## DJA5 – AT4g39960/T5J17_130, Arabidopsis thaliana

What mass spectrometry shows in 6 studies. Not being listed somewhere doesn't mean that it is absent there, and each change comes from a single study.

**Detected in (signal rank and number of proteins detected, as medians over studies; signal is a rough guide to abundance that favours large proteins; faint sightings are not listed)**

rosette; rank 860 of 1600 (1 study)
seed; rank 3100 of 4600 (2 studies, 850 to 5300)

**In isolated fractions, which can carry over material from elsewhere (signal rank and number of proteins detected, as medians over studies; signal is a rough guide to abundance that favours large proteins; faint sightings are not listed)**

leaf nuclei, nuclear extract; rank 410 of 1600 (1 study)
inflorescence, nuclei-enriched extract; rank 810 of 3200 (1 study)

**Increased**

seeds of Arabidopsis thaliana Col-0 | 72 h vs 48 h after imbibition | 2.6× (n=3)
seeds of Arabidopsis thaliana accession Col-0 | imbibed (48 h) vs freshly harvested seeds, polysomal fraction | 3.6× (n=3)

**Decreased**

seeds of Arabidopsis thaliana accession Cvi-0 vs seeds of Arabidopsis thaliana accession Col-0 | Cvi-0 vs Col-0, imbibed seeds, monosomal fraction | 10× (n=3)
seeds of Arabidopsis thaliana accession Cvi-0 vs seeds of Arabidopsis thaliana accession Col-0 | Cvi-0 vs Col-0, imbibed seeds, polysomal fraction | 7.8× (n=3)